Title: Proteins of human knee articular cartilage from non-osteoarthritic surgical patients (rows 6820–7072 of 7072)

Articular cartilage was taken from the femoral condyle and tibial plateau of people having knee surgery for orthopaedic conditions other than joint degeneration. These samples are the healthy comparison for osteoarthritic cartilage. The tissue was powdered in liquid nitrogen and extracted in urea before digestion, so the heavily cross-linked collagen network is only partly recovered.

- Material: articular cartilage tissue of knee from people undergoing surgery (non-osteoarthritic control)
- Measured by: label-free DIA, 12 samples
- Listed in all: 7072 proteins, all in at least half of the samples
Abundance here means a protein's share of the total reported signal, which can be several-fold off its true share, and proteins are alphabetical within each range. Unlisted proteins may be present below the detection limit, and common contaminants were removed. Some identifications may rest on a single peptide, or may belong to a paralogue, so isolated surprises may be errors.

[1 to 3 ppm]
gene	accession
ADGRG6	Q86SQ4
AGPAT5	Q9NUQ2
AMACR	Q9UHK6
ANGEL2	Q5VTE6
AP5S1	Q9NUS5
APOF	Q13790
BLOC1S3	Q6QNY0
C15orf40	Q8WUR7
C3orf38	Q5JPI3
CACUL1	Q86Y37
CADPS2	Q86UW7
CDH23	Q9H251
CEP112	Q8N8E3
CRPPA	A4D126
CUEDC1	Q9NWM3
DENND11	A4D1U4
DGAT2	Q96PD7
DHX57	Q6P158
DLX6	P56179
DNAAF1	Q8NEP3
DNAJC25	Q9H1X3
DNTTIP1	Q9H147
DOLK	Q9UPQ8
DUSP22	Q9NRW4
DVL3	Q92997
EDNRA	P25101
EFS	O43281
ELOA	Q14241
ELP6	Q0PNE2
GAN	Q9H2C0
GTDC1	Q4AE62
IFI44	Q8TCB0
ING3	Q9NXR8
IQSEC2	Q5JU85
KDM5A	P29375
LONP2	Q86WA8
MAD2L1	Q13257
MAGED1	Q9Y5V3
MBNL2	Q5VZF2
Mgu	P10746
MMTAG2	Q9BU76
NAT14	Q8WUY8
NSMCE4A	Q9NXX6
OSBPL6	Q9BZF3
PAPPA	Q13219
PARG	Q86W56
PAXBP1	Q9Y5B6
PFKFB3	Q16875
PJA2	O43164
PLEKHA3	Q9HB20
PLIN2	Q99541
PNO1	Q9NRX1
POLG2	Q9UHN1
POLR1A	O95602
PPFIA2	O75334
PRMT2	P55345
RAB11FIP2	Q7L804
RBMS2	Q15434
RGP1	Q92546
RND3	P61587
RPP40	O75818
SEC14L1	Q92503
SIRT1	Q96EB6
SLC35A2	P78381
SPHK1	Q9NYA1
STRADA	Q7RTN6
SZT2	Q5T011
TDRP	Q86YL5
TMEM176B	Q3YBM2
TMEM47	Q9BQJ4
TNN	Q9UQP3
TOX4	O94842
TXNRD3	Q86VQ6
VRK2	Q86Y07
YIPF1	Q9Y548
ZYG11B	Q9C0D3

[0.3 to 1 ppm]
gene	accession
ACOT8	O14734
ACTR5	Q9H9F9
ADAP1	O75689
ADCY5	O95622
AKAP11	Q9UKA4
AKAP7	Q9P0M2
ALKBH7	Q9BT30
ALKBH8	Q96BT7
ALS2	Q96Q42
AMOTL2	Q9Y2J4
ANKRD50	Q9ULJ7
AP4E1	Q9UPM8
APTX	Q7Z2E3
ARHGAP15	Q53QZ3
ARHGAP29	Q52LW3
ARHGEF5	Q12774
BACH1	O14867
BAG4	O95429
BLOC1S2	Q6QNY1
BRD1	O95696
BRD2	P25440
BRD8	Q9H0E9
BTN3A1	O00481
C1orf43	Q9BWL3
C6orf136	Q5SQH8
CASP9	P55211
CCDC126	Q96EE4
CDK18	Q07002
CEP170B	Q9Y4F5
CFAP410	O43822
CHCHD1	Q96BP2
CHMP4C	Q96CF2
CIAO2B	Q9Y3D0
CLEC16A	Q2KHT3
CNEP1R1	Q8N9A8
COIL	P38432
COPRS	Q9NQ92
CTU2	Q2VPK5
DCBLD2	Q96PD2
DDX28	Q9NUL7
DPYSL4	O14531
DVL1/DVL1P1	O14640
ELF1	P32519
EPG5	Q9HCE0
FAM118B	Q9BPY3
FAR1	Q8WVX9
FAS	P25445
FDX2	Q6P4F2
FEM1B	Q9UK73
FGF11	Q92914
FPGS	Q05932
GFER	P55789
GHR	P10912
GLCCI1	Q86VQ1
GMEB1	Q9Y692
GMEB2	Q9UKD1
GNA15	P30679
GPATCH11	Q8N954
GPR108	Q9NPR9
GRB10	Q13322
GTF2E1	P29083
GTF2H3	Q13889
GTF2H4	Q92759
HAUS7	Q99871
HEPH	Q9BQS7
HSD11B2	P80365
HSPBAP1	Q96EW2
IL18R1	Q13478
ING1	Q9UK53
INPP5B	P32019
IP6K1	Q92551
ISCA1	Q9BUE6
ISCA2	Q86U28
KBTBD6	Q86V97
KCTD18	Q6PI47
KCTD9	Q7L273
KXD1	Q9BQD3
LARP6	Q9BRS8
LRWD1	Q9UFC0
MAP2K5	Q13163
MAPK1IP1L	Q8NDC0
MARK1	Q9P0L2
MARK3	P27448
MBD3	O95983
MCF2L	O15068
MCM3AP	O60318
MCUB	Q9NWR8
MDFIC	Q9P1T7
MDN1	Q9NU22
MEGF8	Q7Z7M0
MKLN1	Q9UL63
MMP24OS	A0A0U1RRL7
MRPL30	Q8TCC3
MRTFB	Q9ULH7
MVB12B	Q9H7P6
MYCBP	Q99417
NDN	Q99608
NHEJ1	Q9H9Q4
NKIRAS1	Q9NYS0
NOC4L	Q9BVI4
NOP16	Q9Y3C1
NOVA2	Q9UNW9
OLFML2A	Q68BL7
OPHN1	O60890
ORC3	Q9UBD5
OSCP1	Q8WVF1
PARP16	Q8N5Y8
PGPEP1	Q9NXJ5
PHACTR4	Q8IZ21
PICK1	Q9NRD5
PKIG	Q9Y2B9
PLA2G7	Q13093
PM20D2	Q8IYS1
POLR1G	O15446
POLR3F	Q9H1D9
POP7	O75817
PPHLN1	Q8NEY8
PPIP5K1	Q6PFW1
PPP4R2	Q9NY27
PRKCE	Q02156
PSME3IP1	Q9GZU8
RASAL2	Q9UJF2
RASL12	Q9NYN1
RBM4B	Q9BQ04
RIF1	Q5UIP0
ROBO2	Q9HCK4
RPP25	Q9BUL9
RPP25L	Q8N5L8
RSBN1	Q5VWQ0
SAYSD1	Q9NPB0
SDAD1	Q9NVU7
SELENON	Q9NZV5
SESN1	Q9Y6P5
SGTB	Q96EQ0
SIGLEC9	Q9Y336
SIRT6	Q8N6T7
SLC25A42	Q86VD7
SLC29A3	Q9BZD2
SMARCD3	Q6STE5
SP1	P08047
SPOCK1	Q08629
SPOCK3	Q9BQ16
STARD5	Q9NSY2
TAOK2	Q9UL54
TBX15	Q96SF7
TDRD3	Q9H7E2
TECPR1	Q7Z6L1
TENT5A	Q96IP4
TFB1M	Q8WVM0
TMEM134	Q9H6X4
TMEM59	Q9BXS4
TNIP1	Q15025
TNRC6B	Q9UPQ9
TOE1	Q96GM8
TRPT1	Q86TN4
TSPYL5	Q86VY4
TUBG2	Q9NRH3
TUT4	Q5TAX3
UNG	P13051
VMA22	Q96NT0
WDR46	O15213
WDR55	Q9H6Y2
WDSUB1	Q8N9V3
WHR1	P49842
WRN	Q14191
XPO6	Q96QU8
YTHDF1	Q9BYJ9
ZFYVE26	Q68DK2
ZGPAT	Q8N5A5
ZNF362	Q5T0B9
ZNF579	Q8NAF0

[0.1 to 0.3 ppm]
gene	accession
BCL7B	Q9BQE9
BRF1	Q92994
HGF	P14210
HMGN3	Q15651
SETX	Q7Z333
WIPF2	Q8TF74